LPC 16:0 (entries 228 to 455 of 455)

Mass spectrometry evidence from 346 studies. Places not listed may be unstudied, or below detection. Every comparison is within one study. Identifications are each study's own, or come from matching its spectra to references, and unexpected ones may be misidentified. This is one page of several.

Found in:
  hippocampus (Homo sapiens) [1 study]
  HCT116 spheroids (Homo sapiens) [1 study]
  HT-29 spheroids (Homo sapiens) [1 study]
  red blood cells (Homo sapiens) [1 study]
  MDA-MB-231 cells (Homo sapiens) [1 study]
  aortic valve (Homo sapiens) [1 study]
  U2OS cells (Homo sapiens) [1 study]
  MCF-7 cells (Homo sapiens) [1 study]
  T-47D cells (Homo sapiens) [1 study]
  A549 cells (Homo sapiens) [1 study]
  articular chondrocytes (Homo sapiens) [1 study]
  PANC-1 cells (Homo sapiens) [1 study]
  frontal cortex (Homo sapiens) [1 study]
  temporal cortex (Brodmann area 38) (Homo sapiens) [1 study]
  RCC4 cells (Homo sapiens) [1 study]
  dorsolateral prefrontal cortex (Homo sapiens) [1 study]
  adipocyte spheroids (Homo sapiens) [1 study]
  glioblastoma stem cells (Homo sapiens) [1 study]
  microglia (Homo sapiens) [1 study]
  white adipose tissue (Homo sapiens) [1 study]
  leaf (Lactuca sativa) [1 study]
  liver (Macaca fascicularis) [1 study]
  hepatic portal vein serum (Macaca fascicularis) [1 study]
  fruit (Malus domestica) [1 study]
  blood plasma (Mesocricetus auratus) [1 study]
  brain (Mesocricetus auratus) [1 study]
  juvenile whole animal (Metacarcinus magister) [1 study]
  whole animal (Metacarcinus magister) [1 study]
  C2C12 cells (Mus musculus) [1 study]
  adrenal gland (Mus musculus) [1 study]
  brown adipose tissue (Mus musculus) [1 study]
  eye (Mus musculus) [1 study]
  small intestine (Mus musculus) [1 study]
  testis (Mus musculus) [1 study]
  white adipose tissue (Mus musculus) [1 study]
  embryonic fibroblasts (Mus musculus) [1 study]
  embryonic stem cells (Mus musculus) [1 study]
  induced pluripotent stem cells (Mus musculus) [1 study]
  bone marrow (Mus musculus) [1 study]
  proximal small intestine (Mus musculus) [1 study]
  distal small intestine (Mus musculus) [1 study]
  hindbrain (Mus musculus) [1 study]
  gastric antrum (Mus musculus) [1 study]
  gastric corpus (Mus musculus) [1 study]
  dorsal root ganglion (Mus musculus) [1 study]
  macrophages (Mus musculus) [1 study]
  glioblastoma neurospheres (Mus musculus) [1 study]
  placenta (Mus musculus) [1 study]
  cecal contents (Mus musculus with Clostridioides difficile) [1 study]
  epididymal adipose tissue (Mus musculus) [1 study]
  cecum (Mus musculus with Bacteroides thetaiotaomicron) [1 study]
  blood (Mus musculus) [1 study]
  optic nerve (Mus musculus) [1 study]
  gastroesophageal junction (Mus musculus) [1 study]
  blood plasma (Mus musculus with Plasmodium chabaudi) [1 study]
  entorhinal cortex (Mus musculus) [1 study]
  primary visual cortex (Mus musculus) [1 study]
  cortical neurons (Mus musculus) [1 study]
  cecum (Mus musculus with Escherichia coli) [1 study]
  spleen B cells (Mus musculus) [1 study]
  isocortex (Mus musculus) [1 study]
  cecal contents (Mus musculus with Eggerthella lenta) [1 study]
  large intestine contents (Mus musculus) [1 study]
  large intestine contents (Mus musculus with Eggerthella lenta) [1 study]
  small intestine contents (Mus musculus with Eggerthella lenta) [1 study]
  blood serum (Mus musculus with Toxoplasma gondii) [1 study]
  cultured kidney cells (Mus musculus) [1 study]
  colon contents (Mus musculus) [1 study]
  lung (Mus musculus with Mycobacterium tuberculosis) [1 study]
  adipose tissue (Mus musculus) [1 study]
  colon mucosa (Mus musculus) [1 study]
  inguinal adipose tissue (Mus musculus) [1 study]
  perigonadal adipose tissue (Mus musculus) [1 study]
  KPC cells (Mus musculus) [1 study]
  stomach contents (Mus musculus) [1 study]
  proximal small intestine contents (Mus musculus) [1 study]
  mid small intestine contents (Mus musculus) [1 study]
  distal small intestine contents (Mus musculus) [1 study]
  colon (Mus musculus) [1 study]
  heart ventricle (Mus musculus) [1 study]
  liver tumor (Mus musculus) [1 study]
  bronchoalveolar lavage fluid (Mus musculus) [1 study]
  articular chondrocytes (Mus musculus) [1 study]
  retinal pigment epithelium (Mus musculus) [1 study]
  mPDAC1 cells (Mus musculus) [1 study]
  pancreatic tumor cancer cells (Mus musculus) [1 study]
  pancreatic cancer cells (Mus musculus) [1 study]
  CD4+ T cells (Mus musculus) [1 study]
  portal vein plasma (Mus musculus) [1 study]
  microglia (Mus musculus) [1 study]
  cortex (Mus musculus) [1 study]
  cultured cells (Mycoplasma mycoides) [1 study]
  white adipose tissue (Myotis lucifugus) [1 study]
  leaf (Ocimum basilicum) [1 study]
  blood serum (Oncorhynchus mykiss) [1 study]
  aerial parts (Oryza sativa) [1 study]
  flag leaf (Oryza sativa) [1 study]
  leaf (Oryza sativa) [1 study]
  hepatopancreas (Palaemon serratus) [1 study]
  gonad (Palaemon serratus) [1 study]
  fruit (Phoenix dactylifera) [1 study]
  brain (Rattus norvegicus) [1 study]
  supraspinatus muscle (Rattus norvegicus) [1 study]
  amniotic fluid (Rattus norvegicus) [1 study]
  distal colon (Rattus norvegicus) [1 study]
  intestinal neoplasm (Rattus norvegicus) [1 study]
  cortex (Rattus norvegicus) [1 study]
  gastrocnemius muscle (Rattus norvegicus) [1 study]
  skeletal muscle (vastus lateralis) (Rattus norvegicus) [1 study]
  heart (Rattus norvegicus) [1 study]
  kidney (Rattus norvegicus) [1 study]
  adrenal gland (Rattus norvegicus) [1 study]
  spleen (Rattus norvegicus) [1 study]
  ovary (Rattus norvegicus) [1 study]
  lung (Rattus norvegicus) [1 study]
  small intestine (Rattus norvegicus) [1 study]
  brown adipose tissue (Rattus norvegicus) [1 study]
  white adipose tissue (Rattus norvegicus) [1 study]
  vena cava (Rattus norvegicus) [1 study]
  adult female worms (Schistosoma mansoni) [1 study]
  fruit (Solanum lycopersicum) [1 study]
  aerial parts (Solanum melongena) [1 study]
  blood plasma (Tamiasciurus hudsonicus) [1 study]
  optic chiasm (Xenopus laevis) [1 study]
  optic tectum (Xenopus laevis) [1 study]
  endosperm (Zea mays) [1 study]
  dental plaque (microbial community with Homo sapiens) [1 study]

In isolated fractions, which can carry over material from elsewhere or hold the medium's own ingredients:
  culture medium (Homo sapiens) [2 studies]
  frontal cortex, extracellular vesicles (Homo sapiens) [2 studies]
  egg, lipid extract (Apis mellifera) [1 study]
  corpus luteum, lipid droplets (Bos taurus) [1 study]
  culture medium (Cricetulus griseus) [1 study]
  BeWo cells, culture medium (Homo sapiens) [1 study]
  breast milk, fat fraction (Homo sapiens) [1 study]
  endometrial mesenchymal stem cells, culture medium (Homo sapiens) [1 study]
  blood plasma, HDL (Homo sapiens) [1 study]
  HT-29 cells, culture medium (Homo sapiens) [1 study]
  Caco-2 cells, culture medium (Homo sapiens) [1 study]
  skeletal muscle, mitochondria (Homo sapiens) [1 study]
  platelets, platelet releasate (Homo sapiens) [1 study]
  gastric corpus, isolated glands (Mus musculus) [1 study]
  gastric antrum, isolated glands (Mus musculus) [1 study]
  culture medium (Mus musculus) [1 study]
  endothelial cells, extracellular vesicles (Mus musculus) [1 study]
  heart, mitochondria (Mus musculus) [1 study]
  skeletal muscle, mitochondria (Mus musculus) [1 study]
  blood plasma, lipoprotein fractions (Mus musculus) [1 study]
  kidney cortex, mitochondria (Rattus norvegicus) [1 study]

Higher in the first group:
  human A375 melanoma cells | ranolazine vs no ranolazine, in vemurafenib-resistant cells | 1.7x (n=4)
  adipose tissue of wild-caught male Mozambique tilapia from Loskop Dam | pansteatitis vs healthy, in males | 6x (n=9)
  tricuspid aortic valve tissue from female patients with fibro-calcific aortic valve disease | fibrotic vs mildly diseased section | 4.1x (n=6)
  tricuspid aortic valve tissue from female patients with fibro-calcific aortic valve disease | calcific vs mildly diseased section | 4.9x (n=6)
  tricuspid aortic valve tissue from male patients with fibro-calcific aortic valve disease | calcific vs mildly diseased section | 2.5x (n=8)
  bicuspid aortic valve tissue from male patients with fibro-calcific aortic valve disease | calcific vs mildly diseased section | 3.1x (n=4)
  EDTA plasma of adults with moderate to severe ARDS | Day 2 vs Day 0 after enrollment | 1.5x (n=130)
  serum of adult people | sepsis-induced direct (pulmonary) ARDS vs indirect (extrapulmonary) ARDS | 2x (n=30)
  bone marrow-derived macrophages from male C57BL/6J mice | acetylated LDL preload vs untreated | 1.6x (n=4)
  bone marrow-derived macrophages from male C57BL/6J mice | TLR9 ligand (48 h) vs untreated | 1.6x (n=4)
  bone marrow-derived macrophages differentiated in culture from C57BL/6J mice | TLR7 ligand (24 h) vs untreated | 1.6x (n=4)
  bone marrow-derived macrophages from C57BL/6J mice | TLR3 ligand (48 h) vs untreated, TRIF knockout | 1.6x (n=4)
  bone marrow-derived macrophages from C57BL/6J mice | TLR2 ligand (48 h) vs untreated | 1.6x (n=4)
  bone marrow-derived macrophages from C57BL/6J mice | TLR4 ligand (48 h) vs untreated | 1.7x (n=4)
  bone marrow-derived macrophages from C57BL/6J mice | TLR7 ligand (48 h) vs untreated | 1.6x (n=4)
  bone marrow-derived macrophages from C57BL/6J mice | TLR4 ligand (48 h) vs untreated, in MyD88 knockout | 2.2x (n=4)
  bronchoalveolar lavage fluid of adult male C57BL/6 mice | bleomycin (1 week) vs saline | 2.3x (n=6)
  cecal contents of C57BL/6J mice | metronidazole vs placebo, both on high-fat diet | 2.5x (n=4)
  cecal content of cefoperazone-treated adult C57BL/6 mice | 30 h after C. difficile challenge vs before challenge | 2.9x (n=7)
  luminal contents of the cecum of C57BL/6 mice | amoxicillin vs vehicle | 2.3x (n=6)
  colon of rats | AOM vs control | 5.5x (n=3)
  Bacteroides thetaiotaomicron VPI-5482 cultures grown in minimal medium with lactose | spt deletion vs wild type | 2x (n=3)
  cultured bloodstream-form Trypanosoma brucei brucei strain 427 cells | MMV688279 (0.5 µM, 5 h) vs DMSO | 2x (n=4)
  cultured bloodstream-form Trypanosoma brucei brucei strain 427 cells | MMV688796 (0.5 µM, 5 h) vs DMSO | 1.8x (n=3)
  cultured bloodstream-form Trypanosoma brucei brucei strain 427 cells | MMV689028 (0.5 µM, 5 h) vs DMSO | 4.3x (n=4)
  cultured bloodstream-form Trypanosoma brucei brucei strain 427 cells | MMV689029 (0.5 µM, 5 h) vs DMSO | 3.8x (n=4)
  ear skin of mice at 10 weeks of age | Spade vs wild type at 10 weeks | 1.8x (n=3)
  stool of healthy adult volunteers | exclusive enteral nutrition diet vs omnivore diet | 2.5x (n=10)
  feces of female C57BL/6J mice bearing subcutaneous tumors | high-cellulose purified diet vs low-fiber purified diet, both with anti-PD-1 | 3.1x (n=6)
  feces of female C57BL/6J mice bearing subcutaneous tumors | high-cellulose purified diet with 8% inulin vs low-fiber purified diet, both with anti-PD-1 | 2.4x (n=6)
  gonads of adult male Palaemon serratus prawns vs gonads of adult female Palaemon serratus prawns | male vs female gonads | 69x (n=10)
  left ventricle heart tissue of mice | infarct region 3 h after ischemia/reperfusion vs sham control | 2.6x (n=6)
  left ventricle heart tissue of mice | infarct region 24 h after ischemia/reperfusion vs sham control | 2.5x (n=6)
  liver of female humanized PPARa mice | PFOA vs vehicle | 1.6x (n=6)
  liver of male humanized PPARa mice | PFOA vs vehicle | 2.2x (n=5)
  human MCF-7 breast cancer cells | giredestrant plus palbociclib (7 days) vs DMSO | 1.5x (n=4)
  human urine | focal segmental glomerulosclerosis vs healthy | 2.7x (n=9)
  human urine | minimal change disease vs healthy | 2.6x (n=10)
  urine of adult human donors | diabetic kidney disease vs healthy control | 6.3x (n=15)
  white adipose tissue of adult male F344 rats | 8 weeks of endurance training vs sedentary control | 2x (n=5)

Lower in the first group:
  plasma of 36-week-old non-obese diabetic (NOD) mice | diabetic (type 1 diabetes) vs non-diabetic | 1.9x (n=30)
  human EDTA blood plasma | necrotizing soft-tissue infection vs non-infected controls | 4.1x (n=24)
  maternal blood plasma from pregnant women | delivery vs first trimester | 1.5x (n=56)
  plasma of pregnant women | delivery vs first trimester | 1.6x (n=44)
  blood plasma of adult intensive care unit patients | septic shock with gram-negative bloodstream infection vs ICU controls | 3.3x (n=21)
  blood plasma of Ldlr-/- mice fed a high-fat diet enriched in trans unsaturated fatty acids vs blood plasma of Ldlr-/- mice fed a high-fat diet enriched in cis unsaturated fatty acids | trans vs cis unsaturated high-fat diet | 1.6x (n=10)
  serum of adult people | sepsis-induced indirect (extrapulmonary) ARDS vs healthy controls | 3.9x (n=30)
  serum of adult people | sepsis-induced direct (pulmonary) ARDS vs healthy controls | 2x (n=30)
  anterior midshaft tibial cortical bone of human female body donors | skeletonised bone after 219-872 days outdoors vs fresh bone before placement | 91x (n=4)
  bone marrow-derived macrophages from male C57BL/6J mice | TLR4 ligand (48 h) vs no ligand, both preloaded with acetylated LDL | 1.9x (n=4)
  bone marrow-derived macrophages differentiated in culture from C57BL/6J mice | TLR3 ligand (24 h) vs untreated | 1.8x (n=4)
  bone marrow-derived macrophages differentiated in culture from C57BL/6J mice | TLR3 ligand (48 h) vs untreated | 1.6x (n=4)
  bone marrow-derived macrophages from C57BL/6J mice, wild-type | TLR3 ligand vs untreated | 1.7x (n=4)
  bone marrow-derived macrophages from C57BL/6J mice, IFNAR knockout | TLR4 ligand vs untreated, in IFNAR knockout cells | 1.6x (n=4)
  bone marrow-derived macrophages from mice | LPS plus IFNγ vs untreated | 5x (n=4)
  in vitro differentiated CD4+ T cells from wild-type C57BL/6 mice | Th17 conditions vs no added cytokines, wild type | 1.8x (n=3)
  cecal contents of 129S6/SvEvTac mice | high-fat diet (placebo water) vs chow diet | 3.1x (n=4)
  cecal content of cefoperazone-treated adult C57BL/6 mice | 12 h after C. difficile challenge vs before challenge | 1.8x (n=7)
  cecal contents of male 129S1 mice fed a high-fat diet vs cecal contents of male C57BL/6J mice fed a high-fat diet | 129S1 vs C57BL/6J | 3.8x (n=6)
  cecal contents of male 129S6 mice fed a high-fat diet vs cecal contents of male C57BL/6J mice fed a high-fat diet | 129S6 vs C57BL/6J | 2.3x (n=6)
  complete vascular smooth muscle cell growth medium vs complete vascular smooth muscle cell growth medium, not exposed to cells | medium conditioned 24 h by pulmonary artery smooth muscle cells vs fresh growth medium | 1.8x (n=3)
  11-day-old eggs of Aedes albopictus | diapause-inducing short-day vs diapause-averting long-day photoperiod | 1.8x (n=4)
  feces of infants and young children | age 24 months vs birth | 19x (n=40)
  feces of adult male C57BL/6 mice | Altered Schaedler flora colonization vs germ-free | 1.7x (n=6)
  feces of adult male C57BL/6 mice | specific pathogen free microbiota vs germ-free | 10x (n=6)
  feces of adult C57BL/6 mice | specific-pathogen-free microbiota vs germ-free | 2.3x (n=6)
  human HCT 116 colorectal cancer spheroids | cerulenin (IC50, 48 h) vs control | 1.7x (n=5)
  hearts of adult male C57BL/6J mice | cardiomyocyte-specific Pla2g6 knockout vs wild type, both after transverse aortic constriction | 2.3x (n=5)
  human Hep3B cells expressing wild-type PNPLA3 | oleic acid (24 h) vs basal medium, in wild-type PNPLA3 cells | 1.7x (n=12)
  human K562 cells | 1000 nM methotrexate (24 h) vs vehicle | 2.1x (n=10)
  whole 7-day-old zebrafish larvae | ndufs2-/- vs wild type | 9.9x (n=3)
  liver of adult male C57BL/6 mice | high-fat diet vs chow diet | 1.7x (n=4)
  liver of Ldlr-/- mice | trans-fatty-acid vs cis-fatty-acid high-fat diet | 1.5x (n=10)
  retina of mice | db/db diabetic vs db/m control | 1.6x (n=10)
  urine of adult human donors | Alport syndrome vs diabetic kidney disease | 2.5x (n=15)
  ventricles of approximately 20-week-old female FVB/N mice | caPI3K transgene (homozygous) vs non-transgenic, females | 1.5x (n=12)

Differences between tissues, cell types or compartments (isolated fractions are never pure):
  Mus musculus | bone marrow-derived macrophages vs resident peritoneal macrophages | 5.4x lower (n=6)
  Mus musculus | bone marrow-derived macrophages vs resident peritoneal macrophages | 6.4x lower (n=6)
  Canis lupus familiaris | colon vs ileum | 5.3x lower (n=6)
  Mus musculus | gastric corpus vs gastric antrum | 9.8x higher (n=6)